# Plxnc1, Plexin-C1 in Rattus norvegicus [D4A7M0]

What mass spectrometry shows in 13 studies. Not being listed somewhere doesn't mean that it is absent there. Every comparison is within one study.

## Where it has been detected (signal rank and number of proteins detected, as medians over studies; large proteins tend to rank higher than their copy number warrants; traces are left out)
• neurointermediate lobe of pituitary; rank 220 of 7400 (2 studies, 180 to 260)
• frontal cortex; rank 1100 of 6700 (1 study)
• plantaris muscle; rank 620 of 1100 (1 study)
• medial amygdala; rank 1500 of 4500 (1 study)
• nucleus accumbens; rank 1800 of 5900 (2 studies, 1600 to 2000)
• hippocampus; rank 2400 of 6800 (4 studies, 1400 to 2800)
• Sertoli cells; rank 1900 of 4400 (1 study)
• cortical neurons; rank 2600 of 4700 (1 study)
• spermatids; rank 2800 of 4200 (1 study)
• spermatocytes; rank 2900 of 4300 (1 study)
• medial prefrontal cortex; rank 3000 of 4500 (1 study)

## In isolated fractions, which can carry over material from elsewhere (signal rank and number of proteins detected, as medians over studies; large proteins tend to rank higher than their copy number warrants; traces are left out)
• cortical neurons, cell surface; rank 230 of 830 (1 study)
• frontal cortex, synaptosomes; rank 750 of 6700 (1 study)